== Proteome of human MIA PaCa-2 pancreatic cancer cells treated with control siRNA (1 to 263 of 3162) ==

MIA PaCa-2 is a KRAS-mutant human pancreatic ductal adenocarcinoma cell line. These cells received a non-targeting control siRNA and served as the reference for P3H1 knockdown experiments. Whole-cell lysates were digested and analysed by label-free LC-MS/MS.

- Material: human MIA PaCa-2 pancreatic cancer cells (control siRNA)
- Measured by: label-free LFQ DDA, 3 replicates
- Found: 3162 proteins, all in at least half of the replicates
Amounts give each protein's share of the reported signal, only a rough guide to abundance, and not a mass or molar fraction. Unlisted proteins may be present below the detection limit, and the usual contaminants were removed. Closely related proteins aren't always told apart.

EEF1A1/EEF1A1P5: 3.7%; ACTG1: 3.6%; GAPDH: 3.4%; VIM: 2.5%; H4C1: 2.4%; H2BC3/H2BC21/H2BC17/…: 2.3%; ACTA1/ACTC1/ACTA2/…: 2.1%; TUBA1C: 1.6%; H2AC11/H2AC14/H2AJ/…: 1.5%; TUBB4B: 1.2%; ENO1: 1.1%; PPIA: 1.1%; TPI1: 0.97%; NPM1: 0.96%; H3C15: 0.95%; HSP90AB1: 0.93%; TUBB: 0.87%; PKM: 0.82%; ALDOA: 0.79%.
PFN1: 0.72%; KRT8: 0.69%; TUBA1B/TUBA4A: 0.68%; HSP90AA1: 0.59%; ANXA1: 0.57%; LDHA: 0.56%; PRDX6: 0.52%; HSPA8: 0.51%; CSE1L: 0.51%; HSPD1: 0.51%; PDIA3: 0.44%; KRT18: 0.44%; ALDH1A1: 0.43%; SRRT: 0.43%; EEF2: 0.43%; S100A6: 0.41%; PRDX1: 0.41%; CFL1: 0.4%; YWHAE: 0.39%.
ANXA2/ANXA2P2: 0.39%; RPS27A/UBC/UBB: 0.38%; H2BC13/H2BC9/H2BC15/…: 0.36%; MIF: 0.35%; HNRNPA2B1: 0.34%; RPS5: 0.34%; EIF4A1: 0.34%; SPTBN1: 0.33%; RPLP2: 0.33%; YWHAQ: 0.31%; HNRNPK: 0.31%; EIF5A/EIF5AL1: 0.31%; RPL22: 0.31%; EEF1B2: 0.31%; MDH2: 0.3%; SLC25A6: 0.3%; RPS3: 0.28%; AKR1C1/AKR1C2: 0.27%; TMSB4X: 0.27%.
FLNB: 0.25%; VDAC1: 0.24%; UBA1: 0.24%; NCL: 0.24%; NME2/NME2P1: 0.24%; RPS7: 0.24%; RPL18: 0.23%; GPI: 0.23%; HSPA9: 0.23%; S100A10: 0.22%; CLIC1: 0.22%; TUBB2B: 0.22%; RPL12: 0.22%; HSP90AB2P: 0.21%; PGK1: 0.21%; EEF1G: 0.21%; ATP5F1B: 0.2%; H2AZ2/H2AZ1: 0.2%; HNRNPH1: 0.2%.
LGALS1: 0.2%; CCT3: 0.2%; CCT4: 0.2%; HNRNPC: 0.19%; RPL9: 0.19%; HNRNPA1/HNRNPA1L3: 0.19%; PGAM1: 0.19%; HSPB1: 0.19%; H1-2: 0.18%; GLO1: 0.18%; RPSA: 0.18%; MT2A/MT1G: 0.17%; YWHAZ: 0.17%; ACTN4: 0.17%; RCC2: 0.17%; PHB2: 0.17%; RPS16: 0.17%; SYNCRIP: 0.16%; EZR: 0.16%.
DNAJA1: 0.16%; RPS24: 0.16%; HSPE1: 0.16%; HSPA5: 0.15%; CCT8: 0.15%; ECHDC1: 0.15%; HNRNPU: 0.15%; ATP5F1A: 0.15%; NAP1L1: 0.15%; PREP: 0.15%; GSTP1: 0.15%; H1-5: 0.15%; UAP1: 0.15%; C1QBP: 0.15%; TMSB10: 0.15%; RPL14: 0.14%; RPS13: 0.14%; RPL30: 0.14%; PTBP1: 0.14%.
CD44: 0.14%; RACK1: 0.14%; PDIA6: 0.14%; RAN: 0.14%; HSPA4: 0.14%; CAP1: 0.14%; CCT2: 0.14%; TAGLN2: 0.13%; RPLP0/RPLP0P6: 0.13%; TUFM: 0.13%; EEF1A2: 0.13%; RPS2: 0.13%; CCT6A: 0.12%; HSPA1A/HSPA1B: 0.12%; S100A11: 0.12%; CCT5: 0.12%; RPL23: 0.12%; HNRNPD: 0.12%; RPS3A: 0.12%.
AHCY: 0.11%; SLC25A5: 0.11%; VCL: 0.11%; HNRNPL: 0.11%; CANX: 0.11%; STIP1: 0.11%; RPL3: 0.11%; BCAT2: 0.11%; RPL7: 0.1%; PPP2R1A: 0.1%; BSG: 0.1%; LRRC59: 0.1%; S100A4: 0.1%; RPL27A: 0.1%; TPT1: 0.1%; KPNB1: 0.1%; DDX3X: 0.1%; AHNAK: 0.1%; RPS20: 0.1%.
EEF1D: 0.1%; TXNDC5: 0.1%; RANBP1: 0.099%; CBX3: 0.099%; RUVBL1: 0.099%; HINT1: 0.098%; RPS18: 0.098%; RPL4: 0.098%; PRKCSH: 0.098%; RPS4X/RPS4Y2: 0.098%; RPL15: 0.097%; CALM3/CALM2/CALM1: 0.096%; RPL17: 0.096%; RPL11: 0.096%; GDI2: 0.095%; RPS12: 0.095%; FASN: 0.095%; RPL5: 0.094%; GOT2: 0.093%.
WDR12: 0.093%; ARF5: 0.093%; RPL10: 0.093%; ANP32B: 0.092%; YWHAB: 0.092%; SSB: 0.091%; TXN: 0.091%; CCT7: 0.091%; EIF2S3/EIF2S3B: 0.091%; PHB1: 0.091%; HSPH1: 0.09%; PNP: 0.09%; VCP: 0.089%; HNRNPAB: 0.088%; XRCC5: 0.088%; PSMA4: 0.087%; RPS28: 0.087%; HNRNPA3: 0.086%; RPS23: 0.086%.
RPS15: 0.086%; CALR: 0.086%; RPS9: 0.085%; PCBP1: 0.085%; PARK7: 0.085%; HDGF: 0.084%; RPL13A/RPL13AP3: 0.084%; XRCC6: 0.084%; PA2G4: 0.084%; DDX5: 0.084%; DSTN: 0.083%; SMS: 0.083%; HMGB1/HMGB1P1: 0.082%; RAB7A: 0.081%; ARPC1B: 0.081%; SUMO2/SUMO3/SUMO4: 0.081%; RPL23A: 0.081%; FTL: 0.081%; PSMB4: 0.081%.
RPL7A: 0.081%; PTGES3: 0.08%; TXNRD1: 0.08%; TPM3: 0.079%; PSMA5: 0.079%; SNU13: 0.078%; PCNA: 0.078%; SOD1: 0.078%; RPL13: 0.078%; STMN1: 0.077%; CACYBP: 0.077%; SUB1: 0.077%; NQO1: 0.077%; PABPC1: 0.077%; RPS6: 0.076%; PSMB1: 0.076%; SMC1A: 0.076%; RPS27: 0.075%; EIF4A3: 0.075%.
AHSA1: 0.075%; CNBP: 0.075%; TCP1: 0.074%; RPS15A: 0.074%; DDX39B: 0.074%; RPS8: 0.073%; MDH1: 0.073%; STRAP: 0.073%; PSMA7: 0.072%; SET/SETSIP: 0.072%; PRPS2: 0.072%; TKT: 0.072%; ACLY: 0.072%; PPIB: 0.072%; RPL31: 0.071%; HNRNPA0: 0.071%; RPL6: 0.071%; ILF2: 0.071%; CAPZA1: 0.071%.
SNRPD1: 0.071%; HNRNPM: 0.07%; HSP90B1: 0.07%; RPL8: 0.07%; PRMT1: 0.07%; PTMA: 0.07%; LMNA: 0.069%; PRDX3: 0.069%; PEBP1: 0.069%; SRSF3: 0.068%; PPA1: 0.067%; PAICS: 0.067%; G3BP1: 0.067%; DHX9: 0.066%; RPS10: 0.066%; RPS26/RPS26P11: 0.065%.

Translation factors, cytoskeletal proteins, glycolytic enzymes, chaperones and histones lead the list, as expected for a proliferating cell line. Vimentin ranks above keratins 8 and 18, which fits the partly mesenchymal character of this line. The alpha-actin row probably comes mostly from peptides shared among actin isoforms.